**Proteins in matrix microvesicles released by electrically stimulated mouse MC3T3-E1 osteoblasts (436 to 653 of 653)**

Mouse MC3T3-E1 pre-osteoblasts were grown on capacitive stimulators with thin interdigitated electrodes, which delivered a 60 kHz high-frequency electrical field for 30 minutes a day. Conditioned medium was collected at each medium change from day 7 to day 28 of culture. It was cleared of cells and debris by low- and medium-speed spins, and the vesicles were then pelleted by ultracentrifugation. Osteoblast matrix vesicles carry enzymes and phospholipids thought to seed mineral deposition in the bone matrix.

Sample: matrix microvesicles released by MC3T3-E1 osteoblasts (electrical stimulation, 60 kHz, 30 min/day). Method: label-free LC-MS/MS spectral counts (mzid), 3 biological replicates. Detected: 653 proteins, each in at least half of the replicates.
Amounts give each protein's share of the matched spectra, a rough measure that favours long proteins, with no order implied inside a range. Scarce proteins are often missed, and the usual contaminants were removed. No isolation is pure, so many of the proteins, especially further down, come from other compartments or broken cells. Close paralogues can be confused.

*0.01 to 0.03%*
• GTP-binding nuclear protein Ran (1700009N14Rik) [Q14AA6]
• Alanine--tRNA ligase, cytoplasmic (Aars1) [Q8BGQ7]
• ATP-binding cassette sub-family F member 1 (Abcf1) [Q6P542]
• Apoptotic chromatin condensation inducer in the nucleus (Acin1) [Q9JIX8]
• Disintegrin and metalloproteinase domain-containing protein 10 (Adam10) [O35598]
• Adhesion G protein-coupled receptor L2 (Adgrl2) [A0A0G2JDE3]
• Adenosine kinase (Adk) [A0A286YCD7]
• Aldo-keto reductase family 1 member A1 (Akr1a1) [Q9JII6]
• Aldo-keto reductase family 1 member B1 (Akr1b1) [P45376]
• Anoctamin-6 (Ano6) [Q6P9J9]
• Acidic leucine-rich nuclear phosphoprotein 32 family member B (Anp32b) [Q9EST5]
• Annexin A3 (Anxa3) [O35639]
• AP complex subunit beta (Ap1b1) [Q5SVG5]
• Aquaporin-1 (Aqp1) [Q02013]
• ADP-ribosylation factor 6 (Arf6) [P62331]
• Rho GDP-dissociation inhibitor 2 (Arhgdib) [Q61599]
• Actin-related protein 2/3 complex subunit 2 (Arpc2) [Q9CVB6]
• Actin-related protein 2/3 complex subunit 3 (Arpc3) [Q9JM76]
• Asparagine synthetase [glutamine-hydrolyzing] (Asns) [Q61024]
• Aspartyl/asparaginyl beta-hydroxylase (Asph) [Q8CBM2]
• Bifunctional purine biosynthesis protein ATIC (Atic) [Q9CWJ9]
• Sodium/potassium-transporting ATPase subunit beta-3 (Atp1b3) [P97370]
• ATP synthase F(1) complex catalytic subunit beta, mitochondrial (Atp5f1b) [P56480]
• V-type proton ATPase catalytic subunit A (Atp6v1a) [P50516]
• Biglycan (Bgn) [P28653]
• Betaine--homocysteine S-methyltransferase 1 (Bhmt) [O35490]
• Bleomycin hydrolase (Blmh) [Q8R016]
• Basigin (Bsg) [K3W4Q8]
• Transcription factor BTF3 (Btf3) [Q64152]
• Complement C1q tumor necrosis factor-related protein 3 (C1qtnf3) [D3YZ61]
• Caldesmon 1 (Cald1) [Q8VCQ8]
• Calmodulin-2 (Calm2) [P0DP27]
• Calcium/calmodulin-dependent protein kinase type II subunit delta (Camk2d) [F6RWZ9]
• Calpain-6 (Capn6) [O35646]
• F-actin-capping protein subunit alpha-1 (Capza1) [P47753]
• Peripheral plasma membrane protein CASK (Cask) [O70589]
• T-complex protein 1 subunit delta (Cct4) [P80315]
• T-complex protein 1 subunit eta (Cct7) [A0A0N4SV00]
• CD44 antigen (Cd44) [A2APM3]
• Leukocyte surface antigen CD47 (Cd47) [A0A2R8VI30]
• Chromodomain-helicase-DNA-binding protein 4 (Chd4) [E9QAS5]
• Charged multivesicular body protein 4b (Chmp4b) [Q9D8B3]
• Chordin-like protein 1 (Chrdl1) [Q920C1]
• Calponin-2 (Cnn2) [Q08093]
• Protein canopy homolog 2 (Cnpy2) [A0A1W2P729]
• Protein canopy homolog 4 (Cnpy4) [Q8BQ47]
• Contactin-1 (Cntn1) [P12960]
• Collagen alpha-1(XVI) chain (Col16a1) [E9Q0X4]
• Collagen alpha-1(XVIII) chain (Col18a1) [E9QPX1]
• Collagen alpha-1(VIII) chain (Col8a1) [Q00780]
• Coatomer subunit beta (Copb1) [Q9JIF7]
• Coatomer subunit beta' (Copb2) [O55029]
• Coatomer subunit gamma-1 (Copg1) [Q9QZE5]
• COP9 signalosome complex subunit 2 (Cops2) [P61202]
• Ceruloplasmin (Cp) [G3X8Q5]
• Carboxypeptidase N catalytic chain (Cpn1) [Q9JJN5]
• Carboxypeptidase Q (Cpq) [A0A2I3BS14]
• Protein CREG1 (Creg1) [O88668]
• Cysteine and glycine-rich protein 1 (Csrp1) [P97315]
• Cystatin-C (Cst3) [P21460]
• DDB1- and CUL4-associated factor 8 (Dcaf8) [Q8N7N5]
• DnaJ homolog subfamily A member 1 (Dnaja1) [P63037]
• Destrin (Dstn) [Q9R0P5]
• Eukaryotic translation initiation factor 1A, X-chromosomal (Eif1ax) [Q8BMJ3]
• Translation initiation factor eIF-2B subunit epsilon (Eif2b5) [A0A338P6D9]
• Eukaryotic translation initiation factor 2 subunit 2 (Eif2s2) [E0CXJ3]
• Eukaryotic translation initiation factor 3 subunit J-B (Eif3j2) [Q66JS6]
• S-formylglutathione hydrolase (Esd) [Q9R0P3]
• Exostosin-1 (Ext1) [P97464]
• FERM, ARHGEF and pleckstrin domain-containing protein 2 (Farp2) [Q91VS8]
• Flotillin-2 (Flot2) [Q60634]
• Ferritin heavy chain (Fth1) [A0A494BAP3]
• Tissue alpha-L-fucosidase (Fuca1) [Q99LJ1]
• Rab GDP dissociation inhibitor alpha (Gdi1) [P50396]
• Beta-galactosidase (Glb1) [P23780]
• 40S ribosomal protein S4 (Gm15013) [V9GWY0]
• Predicted gene, 49369 (Gm49369) [F6Y6L6]
• Guanine nucleotide-binding protein G(i) subunit alpha-3 (Gnai3) [Q9DC51]
• Glypican-6 (Gpc6) [Q8R3X6]
• COP9 signalosome complex subunit 1 (Gps1) [Q99LD4]
• Glutathione S-transferase A1 (Gsta1) [P13745]
• Glutathione S-transferase A3 (Gsta3) [P30115]
• Glutathione S-transferase (Gstm2) [D3YX76]
• Glutathione S-transferase P 1 (Gstp1) [A0A494B908]
• Histone H1.0 (H1-0) [P10922]
• Histone H1.5 (H1-5) [P43276]
• H-2 class I histocompatibility antigen, D-B alpha chain (H2-D1) [P01899]
• Histone H2A.V (H2az2) [Q3THW5]
• Hyaluronan and proteoglycan link protein 1 (Hapln1) [Q9QUP5]
• Histone deacetylase (Hdac2) [A0A0R4J008]
• Vigilin (Hdlbp) [Q8VDJ3]
• Beta-hexosaminidase subunit beta (Hexb) [P20060]
• Homogentisate 1,2-dioxygenase (Hgd) [O09173]
• Heterogeneous nuclear ribonucleoprotein A1 (Hnrnpa1) [P49312]
• Heterogeneous nuclear ribonucleoproteins A2/B1 (Hnrnpa2b1) [O88569]
• Heterogeneous nuclear ribonucleoprotein A/B (Hnrnpab) [Q80XR6]
• Heterogeneous nuclear ribonucleoprotein H (Hnrnph1) [Q8C2Q7]
• Heterogeneous nuclear ribonucleoprotein K (Hnrnpk) [A0A286YEC4]
• Heterogeneous nuclear ribonucleoprotein U-like protein 2 (Hnrnpul2) [Q00PI9]
• Heterochromatin protein 1-binding protein 3 (Hp1bp3) [Q3TEA8]
• Heat shock 70 kDa protein 1-like (Hspa1l) [P16627]
• Heat shock 70 kDa protein 4 (Hspa4) [Q61316]
• Hypoxia up-regulated protein 1 (Hyou1) [Q9JKR6]
• Interferon-induced transmembrane protein 2 (Ifitm2) [Q99J93]
• Interferon-induced transmembrane protein 3 (Ifitm3) [Q9CQW9]
• Importin-7 (Ipo7) [Q9EPL8]
• IST1 homolog (Ist1) [Q9CX00]
• Integrin beta-3 (Itgb3) [O54890]
• Integral membrane protein 2B (Itm2b) [O89051]
• Importin subunit beta-1 (Kpnb1) [P70168]
• L-lactate dehydrogenase (Ldhb) [D3Z7F0]
• LIM and senescent cell antigen-like-containing domain protein (Lims1) [Q9D7B2]
• Luc7-like protein 3 (Luc7l3) [Q5SUF2]
• Cation-dependent mannose-6-phosphate receptor (M6pr) [P24668]
• Core histone macro-H2A.1 (Macroh2a1) [Q9QZQ8]
• Microtubule-associated protein 1B (Map1b) [P14873]
• Malate dehydrogenase (Mdh2) [A0A0G2JF23]
• Malic enzyme (Me1) [Q3TQP6]
• C-1-tetrahydrofolate synthase, cytoplasmic (Mthfd1) [A0A1W2P733]
• Matrix remodeling-associated protein 8 (Mxra8) [Q9DBV4]
• N-acetylneuraminate-9-phosphate synthase (Nans) [Q99J77]
• Nap1l4 protein (Nap1l4) [B7ZNL2]
• Neural cell adhesion molecule 1 (Ncam1) [E9QB01]
• Non-POU domain-containing octamer-binding protein (Nono) [Q99K48]
• Neuroplastin (Nptn) [H3BIX4]
• Osteoclast-stimulating factor 1 (Ostf1) [A0A494BA97]
• Endoplasmic reticulum protein SC65 (P3h4) [Q8K2B0]
• Protein kinase C and casein kinase II substrate protein 3 (Pacsin3) [Q99JB8]
• Pre-B-cell leukemia transcription factor-interacting protein 1 (Pbxip1) [Q3TVI8]
• Protein disulfide-isomerase A6 (Pdia6) [Q3TML0]
• ATP-dependent 6-phosphofructokinase, liver type (Pfkl) [P12382]
• Phosphoglucomutase-1 (Pgm1) [A2CEK3]
• Plastin-3 (Pls3) [A0A1C7CYV0]
• Phospholipid scramblase 3 (Plscr3) [Q9JIZ9]
• Protein phosphatase 1G (Ppm1g) [Q61074]
• Serine/threonine-protein phosphatase 2A 65 kDa regulatory subunit A alpha isoform (Ppp2r1a) [G3UWL2]
• cAMP-dependent protein kinase type II-alpha regulatory subunit (Prkar2a) [A0A0A6YX73]
• Phosphoserine aminotransferase (Psat1) [Q3U6K9]
• Proteasome endopeptidase complex (Psma1) [A0A1B0GS70]
• Proteasome subunit alpha type-2 (Psma2) [P49722]
• Proteasome subunit alpha type-3 (Psma3) [O70435]
• Proteasome subunit beta type-1 (Psmb1) [O09061]
• Proteasome subunit beta type-3 (Psmb3) [Q9R1P1]
• Proteasome subunit beta type-5 (Psmb5) [O55234]
• Proteasome subunit beta type-6 (Psmb6) [Q60692]
• 26S proteasome regulatory subunit 4 (Psmc1) [P62192]
• 26S proteasome regulatory subunit 7 (Psmc2) [Q8BVQ9]
• 26S proteasome regulatory subunit 6A (Psmc3) [O88685]
• 26S proteasome regulatory subunit 10B (Psmc6) [P62334]
• 26S proteasome non-ATPase regulatory subunit 12 (Psmd12) [Q9D8W5]
• 26S proteasome non-ATPase regulatory subunit 13 (Psmd13) [Q9WVJ2]
• 26S proteasome non-ATPase regulatory subunit 2 (Psmd2) [Q8VDM4]
• 26S proteasome non-ATPase regulatory subunit 3 (Psmd3) [P14685]
• 26S proteasome non-ATPase regulatory subunit 7 (Psmd7) [P26516]
• Parathyroid hormone/parathyroid hormone-related peptide receptor (Pth1r) [P41593]
• Transcriptional activator protein Pur-alpha (Pura) [P42669]
• Peroxidasin homolog (Pxdn) [Q3UQ28]
• Glycogen phosphorylase, brain form (Pygb) [Q8CI94]
• Ras-related protein Rab-14 (Rab14) [Q91V41]
• Ras-related protein Rab-6B (Rab6b) [P61294]
• Ras-related protein Rap-2b (Rap2b) [P61226]
• Rho-related GTP-binding protein RhoG (Rhog) [P84096]
• Large ribosomal subunit protein eL14 (Rpl14) [Q9CR57]
• Large ribosomal subunit protein eL15 (Rpl15) [Q9CZM2]
• Large ribosomal subunit protein uL22 (Rpl17) [Q9CPR4]
• 60S ribosomal protein L18a (Rpl18a) [A0A1D5RME4]
• Large ribosomal subunit protein eL19 (Rpl19) [P84099]
• Large ribosomal subunit protein eL24 (Rpl24) [Q8BP67]
• 60S ribosomal protein L26 (Rpl26) [B1ARA5]
• Large ribosomal subunit protein eL30 (Rpl30) [P62889]
• Large ribosomal subunit protein uL4 (Rpl4) [Q9D8E6]
• Large ribosomal subunit protein eL6 (Rpl6) [P47911]
• Small ribosomal subunit protein uS17 (Rps11) [P62281]
• 40S ribosomal protein S18 (Rps18) [S4R1N6]
• Small ribosomal subunit protein uS10 (Rps20) [P60867]
• 40S ribosomal protein S25 (Rps25) [A0A1L1SQA8]
• Small ribosomal subunit protein eS7 (Rps7) [P62082]
• Small ribosomal subunit protein uS2 (Rpsa) [P14206]
• Ras-related protein R-Ras2 (Rras2) [P62071]
• RuvB-like 1 (Ruvbl1) [P60122]
• GTP-binding protein SAR1a (Sar1a) [A0A1W2P869]
• Protein transport protein SEC23 (Sec23a) [E9Q1S3]
• Protein transport protein Sec31A (Sec31a) [Q3UPL0]
• Septin-11 (Septin11) [Q8C1B7]
• Protein Z-dependent protease inhibitor (Serpina10) [Q8R121]
• Serine (or cysteine) peptidase inhibitor, clade B, member 6a (Serpinb6a) [K7E6F1]
• Splicing factor 3B subunit 2 (Sf3b2) [Q3UJB0]
• Splicing factor, proline- and glutamine-rich (Sfpq) [Q8VIJ6]
• Amino acid transporter (Slc1a5) [Q9ESU7]
• Solute carrier family 2, facilitated glucose transporter member 1 (Slc2a1) [P17809]
• Sodium/calcium exchanger 3 (Slc8a3) [E9PX50]
• Staphylococcal nuclease domain-containing protein 1 (Snd1) [Q78PY7]
• Sorting nexin-4 (Snx4) [Q91YJ2]
• SPARC (Sparc) [A0A1L1SSH9]
• Serine/arginine-rich splicing factor 2 (Srsf2) [Q62093]
• Serine/arginine-rich splicing factor 3 (Srsf3) [P84104]
• Serine/arginine-rich splicing factor 5 (Srsf5) [O35326]
• Serine/arginine-rich splicing factor 7 (Srsf7) [Q8BL97]
• Lupus La protein homolog (Ssb) [P32067]
• FACT complex subunit SSRP1 (Ssrp1) [Q08943]
• Stress-induced-phosphoprotein 1 (Stip1) [Q60864]
• Activated RNA polymerase II transcriptional coactivator p15 (Sub1) [P11031]
• Treacle protein (Tcof1) [H3BIX0]
• Tissue factor pathway inhibitor (Tfpi) [A2ARA0]
• Transferrin receptor protein 1 (Tfrc) [Q8C872]
• Thyroid hormone receptor-associated protein 3 (Thrap3) [Q569Z6]
• Transketolase (Tkt) [A0A286YE28]
• Lamina-associated polypeptide 2, isoforms beta/delta/epsilon/gamma (Tmpo) [Q61029]
• Tumor necrosis factor receptor superfamily member 11B (Tnfrsf11b) [O08712]
• Tropomyosin alpha-3 chain (Tpm3) [D3Z6I8]
• Transformer-2 protein homolog beta (Tra2b) [F8WJG3]
• Tetraspanin (Tspan9) [A0A0J9YTS4]
• Ubiquitin-conjugating enzyme E2 H (Ube2h) [E9Q3U1]
• UTP--glucose-1-phosphate uridylyltransferase (Ugp2) [Q91ZJ5]
• Valine--tRNA ligase (Vars) [G3UY93]
• Versican core protein (Vcan) [E9QMK3]
• Vacuolar protein sorting-associated protein 35 (Vps35) [Q9EQH3]
• 14-3-3 protein theta (Ywhaq) [P68254]